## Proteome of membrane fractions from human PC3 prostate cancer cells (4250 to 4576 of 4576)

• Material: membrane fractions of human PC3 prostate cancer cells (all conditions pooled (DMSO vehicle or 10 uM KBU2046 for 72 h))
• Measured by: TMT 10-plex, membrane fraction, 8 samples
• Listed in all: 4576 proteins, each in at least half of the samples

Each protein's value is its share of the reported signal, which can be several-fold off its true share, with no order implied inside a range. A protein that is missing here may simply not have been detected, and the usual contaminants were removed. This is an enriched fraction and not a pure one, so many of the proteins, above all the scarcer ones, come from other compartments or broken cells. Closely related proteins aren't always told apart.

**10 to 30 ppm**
• Alpha/beta hydrolase domain-containing protein 17A (ABHD17A); known location: cell membrane and endosome membrane
• ATPase family gene 2 protein homolog B (AFG2B); known location: cytoplasm and cytoskeleton
• Aldo-keto reductase family 1 member A1 (AKR1A1); known location: cytoplasm and cytosol
• Ankyrin repeat domain-containing protein 54 (ANKRD54); known location: nucleus and cytoplasm
• AP-4 complex subunit beta-1 (AP4B1); known location: Golgi
• E3 ubiquitin-protein ligase ARIH1 (ARIH1); known location: cytoplasm and nucleus
• Armadillo repeat-containing protein 8 (ARMC8); known location: nucleus and cytoplasm
• Autophagy protein 5 (ATG5); known location: cytoplasm and preautophagosomal structure membrane
• Mitochondrial inner membrane protease ATP23 homolog (ATP23)
• Copper-transporting ATPase 1 (ATP7A); known location: Golgi and cell membrane
• Aurora kinase A (AURKA); known location: cytoplasm and cytoskeleton
• Beta-1,4-galactosyltransferase 3 (B4GALT3); known location: Golgi
• Bromodomain adjacent to zinc finger domain protein 1A (BAZ1A); known location: nucleus
• Protein bicaudal D homolog 1 (BICD1); known location: Golgi
• Bridge-like lipid transfer protein family member 1 (BLTP1); known location: cell membrane and endoplasmic reticulum
• BolA-like protein 3 (BOLA3); known location: mitochondrion
• BLOC-1-related complex subunit 7 (BORCS7); known location: lysosome
• Bromodomain-containing protein 3 (BRD3); known location: nucleus and chromosome
• Ashwin (C2orf49); known location: nucleus
• Carbonic anhydrase 12 (CA12); known location: membrane and cell membrane
• Caskin-2 (CASKIN2); known location: cytoplasm
• Caspase-4 (CASP4); known location: cytoplasm and cytosol
• Coiled-coil domain-containing protein 93 (CCDC93); known location: early endosome
• Cyclin-C (CCNC); known location: nucleus
• Cyclin-dependent kinase 4 (CDK4); known location: cytoplasm and nucleus
• Cerebellar degeneration-related protein 2-like (CDR2L)
• Phosphatidate cytidylyltransferase 2 (CDS2); known location: endoplasmic reticulum
• Centromere-associated protein E (CENPE); known location: chromosome and centromere
• Centrosomal protein of 135 kDa (CEP135); known location: cytoplasm and cytoskeleton
• Centrin-2 (CETN2); known location: cytoplasm and cytoskeleton
• Cell growth regulator with EF hand domain protein 1 (CGREF1); known location: secreted
• Coiled-coil-helix-coiled-coil-helix domain-containing protein 5 (CHCHD5); known location: mitochondrion
• Ceramide-1-phosphate transfer protein (CPTP); known location: cytoplasm and cytosol
• Dynactin subunit 5 (DCTN5); known location: cytoplasm and cytoskeleton
• Dedicator of cytokinesis protein 5 (DOCK5); known location: cytoplasm and cell membrane
• Protein dpy-30 homolog (DPY30); known location: nucleus and Golgi
• Dihydropyrimidinase-related protein 3 (DPYSL3); known location: cytoplasm and cell projection
• Dr1-associated corepressor (DRAP1); known location: nucleus
• Dystrobrevin beta (DTNB); known location: cytoplasm and postsynaptic density
• Translation initiation factor eIF2B subunit delta (EIF2B4); known location: cytoplasm and cytosol
• E1A-binding protein p400 (EP400); known location: nucleus
• Epsin-3 (EPN3); known location: cytoplasm and perinuclear region
• Epithelial splicing regulatory protein 2 (ESRP2); known location: nucleus
• Envoplakin (EVPL); known location: cell junction and desmosome
• Exosome complex component RRP42 (EXOSC7); known location: nucleus and nucleolus
• Extracellular serine/threonine protein kinase FAM20C (FAM20C); known location: Golgi and secreted
• Protein FAM241B (FAM241B); known location: membrane
• Tumor necrosis factor receptor superfamily member 6 (FAS); known location: cell membrane and membrane raft
• G0/G1 switch protein 2 (G0S2); known location: mitochondrion
• Galactokinase (GALK1)
• GAS2-like protein 3 (GAS2L3); known location: cytoplasm and cytoskeleton
• Non-lysosomal glucosylceramidase (GBA2); known location: endoplasmic reticulum and Golgi
• ARF GTPase-activating protein GIT1 (GIT1); known location: cytoplasm and synapse
• Gephyrin (GPHN); known location: postsynaptic cell membrane and cell membrane
• Putative GTP-binding protein 6 (GTPBP6)
• Histone H2AX (H2AX); known location: nucleus and chromosome
• Protein Hook homolog 2 (HOOK2); known location: cytoplasm and cytoskeleton
• Intraflagellar transport protein 172 homolog (IFT172); known location: cell projection and cilium
• Intraflagellar transport protein 56 (IFT56); known location: cell projection and cilium
• Immunoglobulin superfamily member 8 (IGSF8); known location: cell membrane
• Inositol hexakisphosphate kinase 1 (IP6K1); known location: cytoplasm and nucleus
• IQ motif and SEC7 domain-containing protein 1 (IQSEC1); known location: cytoplasm and nucleus
• UPF0606 protein KIAA1549 (KIAA1549); known location: membrane and cell projection
• Small kinetochore-associated protein (KNSTRN); known location: nucleus and chromosome
• Krev interaction trapped protein 1 (KRIT1); known location: cytoplasm and cytoskeleton
• G-protein coupled receptor-associated protein LMBRD2 (LMBRD2); known location: cell membrane
• Leucine-rich repeat and calponin homology domain-containing protein 1 (LRCH1); known location: cytoplasm
• Leucine-rich repeat-containing protein 45 (LRRC45); known location: cytoplasm and cytoskeleton
• Volume-regulated anion channel subunit LRRC8D (LRRC8D); known location: cell membrane and endoplasmic reticulum
• Leucine-rich repeat flightless-interacting protein 2 (LRRFIP2)
• Multiple coagulation factor deficiency protein 2 (MCFD2); known location: endoplasmic reticulum and Golgi
• Midkine (MDK); known location: secreted
• Mediator of RNA polymerase II transcription subunit 31 (MED31); known location: nucleus
• N(6)-adenosine-methyltransferase non-catalytic subunit METTL14 (METTL14); known location: nucleus
• Molybdate-anion transporter (MFSD5); known location: cell membrane
• Alpha-1,3-mannosyl-glycoprotein 4-beta-N-acetylglucosaminyltransferase B (MGAT4B); known location: Golgi
• [F-actin]-monooxygenase MICAL3 (MICAL3); known location: cytoplasm and cell cortex
• Protein Mis18-alpha (MIS18A); known location: nucleus and chromosome
• Corrinoid adenosyltransferase MMAB (MMAB); known location: mitochondrion
• NADH-ubiquinone oxidoreductase chain 2 (MT-ND2); known location: mitochondrion
• Mitochondrial fission regulator 1 (MTFR1); known location: mitochondrion
• Mitochondrial fission regulator 1-like (MTFR1L); known location: mitochondrion
• Mitochondrial fission regulator 2 (MTFR2); known location: mitochondrion
• Myeloid-associated differentiation marker (MYADM); known location: membrane
• Neuron navigator 2 (NAV2); known location: nucleus
• Neuronal calcium sensor 1 (NCS1); known location: Golgi and postsynaptic density
• Protein NDRG1 (NDRG1); known location: cytoplasm and cytosol
• Neuralized-like protein 4 (NEURL4); known location: cytoplasm and cytoskeleton
• Notchless protein homolog 1 (NLE1); known location: nucleus and nucleolus
• Netrin-G1 (NTNG1); known location: cell membrane
• Acyl-coenzyme A diphosphatase NUDT19 (NUDT19); known location: peroxisome
• Bis(5'-nucleosyl)-tetraphosphatase [asymmetrical] (NUDT2)
• Obscurin-like protein 1 (OBSL1); known location: cytoplasm and cytoskeleton
• Prolyl 3-hydroxylase OGFOD1 (OGFOD1); known location: cytoplasm and nucleus
• Proton-activated chloride channel (PACC1); known location: cell membrane
• Beta-parvin (PARVB); known location: cell junction and focal adhesion
• PAX-interacting protein 1 (PAXIP1); known location: nucleus and chromosome
• Poly(rC)-binding protein 4 (PCBP4); known location: cytoplasm
• ProSAAS (PCSK1N); known location: secreted and Golgi
• PDZ and LIM domain protein 4 (PDLIM4); known location: cytoplasm and cytoskeleton
• Peroxisomal targeting signal 1 receptor (PEX5); known location: cytoplasm and cytosol
• Protein PIMREG (PIMREG); known location: nucleus and nucleolus
• Phospholipase D1 (PLD1); known location: cytoplasm and perinuclear region
• Probable thioesterase PNKD (PNKD); known location: cell membrane and mitochondrion
• DNA-directed RNA polymerase II subunit RPB3 (POLR2C); known location: nucleus
• Ribonuclease P protein subunit p20 (POP7); known location: nucleus and nucleolus
• Peptidyl-prolyl cis-trans isomerase-like 1 (PPIL1); known location: nucleus
• Protein phosphatase 1 regulatory subunit 15B (PPP1R15B)
• Serine/threonine-protein phosphatase 4 regulatory subunit 2 (PPP4R2); known location: cytoplasm and cytoskeleton
• Phosphoserine aminotransferase (PSAT1)
• Proteasome subunit beta type-5 (PSMB5); known location: cytoplasm and nucleus
• PSME3-interacting protein (PSME3IP1); known location: nucleus
• Proline/serine-rich coiled-coil protein 1 (PSRC1); known location: cytoplasm and cytoskeleton
• Periodic tryptophan protein 1 homolog (PWP1); known location: nucleus and nucleolus
• R3H domain-containing protein 1 (R3HDM1)
• Ras association domain-containing protein 8 (RASSF8)
• RNA-binding protein 4 (RBM4); known location: nucleus and nucleolus
• Rabenosyn-5 (RBSN); known location: cell membrane and early endosome membrane
• E3 ubiquitin-protein ligase RBX1 (RBX1); known location: cytoplasm and nucleus
• Roquin-1 (RC3H1); known location: cytoplasm and p-body
• Rho-related BTB domain-containing protein 3 (RHOBTB3); known location: Golgi
• Chaperone Ric-8A (RIC8A); known location: cytoplasm and cell cortex
• GTP-binding protein Rit1 (RIT1); known location: cell membrane
• Spindle assembly abnormal protein 6 homolog (SASS6); known location: cytoplasm and cytoskeleton
• Plasminogen activator inhibitor 2 (SERPINB2); known location: cytoplasm and secreted
• SH3 domain-containing kinase-binding protein 1 (SH3KBP1); known location: cytoplasm and cytoskeleton
• Solute carrier family 66 member 2 (SLC66A2); known location: membrane
• Sodium/hydrogen exchanger 6 (SLC9A6); known location: endosome membrane and recycling endosome membrane
• Pre-mRNA-splicing factor SLU7 (SLU7); known location: nucleus and cytoplasm
• Small acidic protein (SMAP)
• SWI/SNF-related matrix-associated actin-dependent regulator of chromatin subfamily A-like protein 1 (SMARCAL1); known location: nucleus
• SWI/SNF-related matrix-associated actin-dependent regulator of chromatin subfamily B member 1 (SMARCB1); known location: nucleus
• Alpha-1-syntrophin (SNTA1); known location: cell membrane and sarcolemma
• Sorting nexin-12 (SNX12); known location: membrane
• Sortilin (SORT1); known location: Golgi and endosome membrane
• SLIT-ROBO Rho GTPase-activating protein 2 (SRGAP2); known location: cell membrane and cell projection
• Spermidine synthase (SRM)
• Striatin-4 (STRN4); known location: cytoplasm
• Extracellular sulfatase Sulf-2 (SULF2); known location: endoplasmic reticulum and Golgi
• Transcription elongation factor SPT6 (SUPT6H); known location: nucleus
• SUZ RNA-binding domain-containing (SZRD1)
• TATA-binding protein-associated factor 2N (TAF15); known location: nucleus and cytoplasm
• Protein TASOR (TASOR); known location: nucleus and chromosome
• Transcription factor 12 (TCF12); known location: nucleus
• Probable tRNA(His) guanylyltransferase (THG1L); known location: cytoplasm and mitochondrion
• Transmembrane protein 268 (TMEM268); known location: cell membrane
• Transmembrane protein 87B (TMEM87B); known location: Golgi
• Tumor necrosis factor receptor superfamily member 6B (TNFRSF6B); known location: secreted
• Apoptosis-stimulating of p53 protein 2 (TP53BP2); known location: cytoplasm and perinuclear region
• Tripartite motif-containing protein 14 (TRIM14); known location: mitochondrion and cytoplasmic vesicle
• Tubulin alpha-4A chain (TUBA4A); known location: cytoplasm and cytoskeleton
• Ubiquitin-associated protein 2 (UBAP2); known location: nucleus and chromosome
• Ubiquitin-conjugating enzyme E2 C (UBE2C)
• Ubiquitin-protein ligase E3B (UBE3B); known location: postsynaptic density
• Uracil-DNA glycosylase (UNG); known location: mitochondrion and nucleus
• USP6 N-terminal-like protein (USP6NL); known location: Golgi and cytoplasmic vesicle
• Protein VAC14 homolog (VAC14); known location: endosome membrane and microsome membrane
• Intermembrane lipid transfer protein VPS13D (VPS13D)
• Vacuolar protein-sorting-associated protein 25 (VPS25); known location: cytoplasm and endosome membrane
• Vesicle transport through interaction with t-SNAREs homolog 1A (VTI1A); known location: cytoplasmic vesicle and Golgi
• Protein YIPF6 (YIPF6); known location: Golgi
• Zinc finger CCCH-type with G patch domain-containing protein (ZGPAT); known location: nucleus
• Zinc finger protein 654 (ZNF654); known location: nucleus

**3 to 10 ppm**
• Protein ABHD13 (ABHD13); known location: membrane
• Acetyl-coenzyme A synthetase 2-like, mitochondrial (ACSS1); known location: mitochondrion
• Beta-actin-like protein 2 (ACTBL2); known location: cytoplasm and cytoskeleton
• Beta-centractin (ACTR1B); known location: cytoplasm and cytoskeleton
• Disintegrin and metalloproteinase domain-containing protein 8 (ADAM8); known location: membrane
• 2-aminoethanethiol dioxygenase (ADO)
• Anoctamin-8 (ANO8); known location: cell membrane
• AP-1 complex subunit gamma-like 2 (AP1G2); known location: Golgi and cytoplasmic vesicle membrane
• AP-1 complex subunit mu-2 (AP1M2); known location: Golgi and cytoplasmic vesicle
• Adenomatous polyposis coli protein (APC); known location: cell junction and adherens junction
• Rho GTPase-activating protein 17 (ARHGAP17); known location: membrane and cytoplasm
• Rho GTPase-activating protein 27 (ARHGAP27); known location: cytoplasm and membrane
• Rho guanine nucleotide exchange factor 18 (ARHGEF18); known location: cytoplasm and cytoskeleton
• Armadillo-like helical domain-containing protein 3 (ARMH3); known location: Golgi and cytoplasm
• Activating signal cointegrator 1 complex subunit 2 (ASCC2); known location: nucleus
• Ubiquitin-like-conjugating enzyme ATG3 (ATG3); known location: cytoplasm
• Sarcoplasmic/endoplasmic reticulum calcium ATPase 3 (ATP2A3); known location: nucleus and endoplasmic reticulum
• Probable phospholipid-transporting ATPase IIB (ATP9B); known location: Golgi
• Beta-2-microglobulin (B2M); known location: secreted and cell surface
• Integrator complex assembly factor BRAT1 (BRAT1); known location: nucleus and cytoplasm
• Fanconi anemia group J protein (BRIP1); known location: nucleus and cytoplasm
• Protein C1orf43 (C1orf43); known location: membrane and Golgi
• Cysteine--tRNA ligase, cytoplasmic (CARS1); known location: cytoplasm
• Coiled-coil domain-containing protein 126 (CCDC126); known location: secreted
• Cilia- and flagella-associated protein 298 (CFAP298); known location: cytoplasm and cytoskeleton
• Charged multivesicular body protein 4a (CHMP4A); known location: cytoplasmic vesicle membrane and late endosome membrane
• Charged multivesicular body protein 4c (CHMP4C); known location: cytoplasm and cytosol
• Charged multivesicular body protein 7 (CHMP7); known location: cytoplasm and nucleus
• Claudin-3 (CLDN3); known location: cell junction and tight junction
• Protoheme IX farnesyltransferase, mitochondrial (COX10); known location: mitochondrion
• Crk-like protein (CRKL)
• Casein kinase I isoform delta (CSNK1D); known location: cytoplasm and nucleus
• Deoxyhypusine synthase (DHPS)
• Protein diaphanous homolog 2 (DIAPH2); known location: cytoplasm and cytosol
• DnaJ homolog subfamily C member 30, mitochondrial (DNAJC30); known location: mitochondrion
• UDP-N-acetylglucosamine--dolichyl-phosphate N-acetylglucosaminephosphotransferase (DPAGT1); known location: endoplasmic reticulum
• Dipeptidyl peptidase 2 (DPP7); known location: lysosome and cytoplasmic vesicle
• EGF-like repeat and discoidin I-like domain-containing protein 3 (EDIL3); known location: secreted
• EH domain-containing protein 3 (EHD3); known location: recycling endosome membrane and cell membrane
• Very long chain fatty acid elongase 1 (ELOVL1); known location: endoplasmic reticulum
• Very long chain fatty acid elongase 5 (ELOVL5); known location: endoplasmic reticulum and cell projection
• DNA excision repair protein ERCC-5 (ERCC5); known location: nucleus and chromosome
• 40-kDa huntingtin-associated protein (F8A1); known location: cytoplasm and nucleus
• Protocadherin Fat 4 (FAT4); known location: membrane
• Formin-like protein 3 (FMNL3); known location: cytoplasm and cell membrane
• FUN14 domain-containing protein 1 (FUNDC1); known location: mitochondrion
• Gamma-glutamylcyclotransferase (GGCT)
• Glypican-6 (GPC6); known location: cell membrane and secreted
• GRIP1-associated protein 1 (GRIPAP1); known location: early endosome membrane and recycling endosome membrane
• Beta-adrenergic receptor kinase 1 (GRK2); known location: cytoplasm and cell membrane
• Gastrin-releasing peptide receptor (GRPR); known location: cell membrane
• Eukaryotic peptide chain release factor GTP-binding subunit ERF3B (GSPT2); known location: cytoplasm
• HAUS augmin-like complex subunit 8 (HAUS8); known location: cytoplasm and cytoskeleton
• Protein HGH1 homolog (HGH1)
• HLA class I histocompatibility antigen, B alpha chain (HLA-B); known location: cell membrane and endoplasmic reticulum
• Putative HLA class I histocompatibility antigen, alpha chain H (HLA-H); known location: cell membrane
• Heat shock factor protein 1 (HSF1); known location: nucleus and cytoplasm
• Hyccin (HYCC1); known location: cytoplasm and cytosol
• Interferon-induced protein with tetratricopeptide repeats 5 (IFIT5); known location: cell projection and ruffle membrane
• Immunoglobulin-binding protein 1 (IGBP1); known location: cytoplasm
• U3 small nucleolar ribonucleoprotein protein IMP3 (IMP3); known location: nucleus and nucleolus
• Alpha-internexin (INA)
• Interferon regulatory factor 3 (IRF3); known location: cytoplasm and nucleus
• Transcription factor Jun (JUN); known location: nucleus
• ER lumen protein-retaining receptor 3 (KDELR3); known location: endoplasmic reticulum and Golgi
• Lysine-specific demethylase 5C (KDM5C); known location: nucleus
• RNA polymerase-associated protein LEO1 (LEO1); known location: nucleus
• Lipase maturation factor 1 (LMF1); known location: endoplasmic reticulum
• Leucine-rich repeat-containing protein 38 (LRRC38); known location: cell membrane
• U6 snRNA-associated Sm-like protein LSm5 (LSM5); known location: nucleus
• LysM and putative peptidoglycan-binding domain-containing protein 3 (LYSMD3); known location: cell membrane and Golgi
• E3 ubiquitin-protein ligase MIB1 (MIB1); known location: cytoplasm and cytoskeleton
• Myeloid leukemia factor 2 (MLF2); known location: cytoplasm and nucleus
• Cobalamin trafficking protein CblD (MMADHC); known location: cytoplasm and mitochondrion
• Protein MMP24OS (MMP24OS)
• Protein MON2 homolog (MON2); known location: early endosome membrane
• Mitochondrial fission process protein 1 (MTFP1); known location: mitochondrion
• Mitochondrial ribosome-associated GTPase 2 (MTG2); known location: mitochondrion
• Myosin-14 (MYH14)
• NCK-interacting protein with SH3 domain (NCKIPSD); known location: nucleus
• Nuclear factor 1 B-type (NFIB); known location: nucleus
• Nuclear factor NF-kappa-B p100 subunit (NFKB2); known location: nucleus and cytoplasm
• Ninein (NIN); known location: cytoplasm and cytoskeleton
• Protein NipSnap homolog 3B (NIPSNAP3B)
• Nucleoside diphosphate kinase 6 (NME6)
• Neurensin-2 (NRSN2); known location: membrane
• Tudor-interacting repair regulator protein (NUDT16L1); known location: nucleus
• Out at first protein homolog (OAF)
• Paralemmin-3 (PALM3); known location: cytoplasm and cell membrane
• Pecanex-like protein 3 (PCNX3); known location: membrane
• [Pyruvate dehydrogenase [acetyl-transferring]]-phosphatase 2, mitochondrial (PDP2); known location: mitochondrion
• GPI ethanolamine phosphate transferase 3, catalytic subunit (PIGO); known location: endoplasmic reticulum
• Phosphoinositide 3-kinase regulatory subunit 4 (PIK3R4); known location: late endosome and cytoplasmic vesicle
• Plexin-B1 (PLXNB1); known location: cell membrane and secreted
• Mismatch repair endonuclease PMS2 (PMS2); known location: nucleus
• DNA polymerase epsilon catalytic subunit A (POLE); known location: nucleus
• POTE ankyrin domain family member J (POTEJ)
• Serine/threonine-protein phosphatase 2A catalytic subunit beta isoform (PPP2CB); known location: cytoplasm and nucleus
• Serine/threonine-protein phosphatase 4 catalytic subunit (PPP4C); known location: cytoplasm and nucleus
• Protein kinase C epsilon type (PRKCE); known location: cytoplasm and cytoskeleton
• Protein kinase C zeta type (PRKCZ); known location: cytoplasm and endosome
• Pre-mRNA-splicing factor 38A (PRPF38A); known location: nucleus
• Transmembrane gamma-carboxyglutamic acid protein 1 (PRRG1); known location: membrane
• Receptor-type tyrosine-protein phosphatase epsilon (PTPRE); known location: cell membrane and cytoplasm
• Ras-related protein Rab-31 (RAB31); known location: Golgi and early endosome
• Ras-related protein Rab-33B (RAB33B); known location: Golgi and preautophagosomal structure membrane
• Ras-related protein Rab-4B (RAB4B); known location: cell membrane and early endosome membrane
• Ras-related protein Rab-6D (RAB6D)
• UV excision repair protein RAD23 homolog A (RAD23A); known location: nucleus
• Ran-binding protein 3 (RANBP3); known location: cytoplasm and nucleus
• Rap1 GTPase-GDP dissociation stimulator 1 (RAP1GDS1); known location: cytoplasm and cytosol
• Ras-related protein Rap-2a (RAP2A); known location: midbody and cell projection
• Retinoblastoma-associated protein (RB1); known location: nucleus and cytoplasm
• E3 ubiquitin-protein ligase RING1 (RING1); known location: nucleus
• RecQ-mediated genome instability protein 1 (RMI1); known location: nucleus
• E3 ubiquitin-protein ligase RING2 (RNF2); known location: nucleus and cytoplasm
• Ribosomal protein S6 kinase delta-1 (RPS6KC1); known location: cytoplasm and membrane
• Scaffold attachment factor B1 (SAFB); known location: nucleus
• Sentrin-specific protease 6 (SENP6); known location: nucleus
• Metal cation symporter ZIP14 (SLC39A14); known location: cell membrane and apical cell membrane
• Zinc transporter SLC39A7 (SLC39A7); known location: endoplasmic reticulum and Golgi
• Sodium-dependent multivitamin transporter (SLC5A6); known location: cell membrane and apical cell membrane
• Structural maintenance of chromosomes protein 6 (SMC6); known location: nucleus and chromosome
• Nonsense-mediated mRNA decay factor SMG5 (SMG5); known location: cytoplasm and nucleus
• Sorting nexin-16 (SNX16); known location: early endosome membrane and late endosome membrane
• Spermatogenesis-associated serine-rich protein 2 (SPATS2); known location: cytoplasm
• Spindle and centriole-associated protein 1 (SPICE1); known location: cytoplasm and cytoskeleton
• Cohesin subunit SA-1 (STAG1); known location: nucleus and chromosome
• Serine/threonine-protein kinase 35 (STK35); known location: nucleus and nucleolus
• Syntaxin-binding protein 4 (STXBP4); known location: cytoplasm
• Teneurin-3 (TENM3); known location: cell membrane and cell projection
• TGF-beta receptor type-1 (TGFBR1); known location: cell membrane and cell junction
• Transmembrane protein 128 (TMEM128); known location: membrane
• Transmembrane protein 40 (TMEM40); known location: membrane
• Transportin-2 (TNPO2); known location: cytoplasm and nucleus
• E3 ubiquitin-protein ligase TRIM11 (TRIM11); known location: cytoplasm and nucleus
• Transcription intermediary factor 1-alpha (TRIM24); known location: nucleus and cytoplasm
• Twinkle mtDNA helicase (TWNK); known location: mitochondrion
• Ubiquitin-conjugating enzyme E2 J1 (UBE2J1); known location: endoplasmic reticulum
• E3 ubiquitin-protein ligase UHRF2 (UHRF2); known location: nucleus and chromosome
• Ubiquinol-cytochrome-c reductase complex assembly factor 3 (UQCC3); known location: mitochondrion
• Y-box-binding protein 3 (YBX3); known location: cytoplasm and nucleus
• Zinc finger protein 703 (ZNF703); known location: nucleus and cytoplasm
• Zinc finger HIT domain-containing protein 2 (ZNHIT2)

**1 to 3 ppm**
• Ankyrin repeat and KH domain-containing protein 1 (ANKHD1); known location: cytoplasm
• BTB/POZ domain-containing protein 1 (BTBD1); known location: cytoplasm
• Cep170-like protein (CEP170P1)
• Cytochrome c oxidase assembly factor 4 homolog, mitochondrial (COA4); known location: mitochondrion
• C-myc promoter-binding protein (DENND4A); known location: nucleus
• Dedicator of cytokinesis protein 9 (DOCK9); known location: endomembrane system
• Dual specificity protein phosphatase 23 (DUSP23); known location: cytoplasm and cytosol
• 3-beta-hydroxysteroid-Delta(8),Delta(7)-isomerase (EBP); known location: endoplasmic reticulum and nucleus
• Histone acetyltransferase p300 (EP300); known location: cytoplasm and nucleus
• Putative heat shock protein HSP 90-alpha A5 (HSP90AA5P); known location: cytoplasm
• Low-density lipoprotein receptor-related protein 6 (LRP6); known location: cell membrane and endoplasmic reticulum
• DNA helicase MCM8 (MCM8); known location: nucleus and chromosome
• Protein AF-10 (MLLT10); known location: nucleus
• DNA-3-methyladenine glycosylase (MPG); known location: cytoplasm and mitochondrion
• Nuclear distribution protein nudE-like 1 (NDEL1); known location: cytoplasm and cytoskeleton
• Bifunctional heparan sulfate N-deacetylase/N-sulfotransferase 1 (NDST1); known location: Golgi
• Serine/threonine-protein phosphatase 4 regulatory subunit 3A (PPP4R3A); known location: cytoplasm and cytoskeleton
• Striatin-interacting protein 2 (STRIP2); known location: cytoplasm
• 52 kDa repressor of the inhibitor of the protein kinase (THAP12)
• Thioredoxin domain-containing protein 11 (TXNDC11); known location: endoplasmic reticulum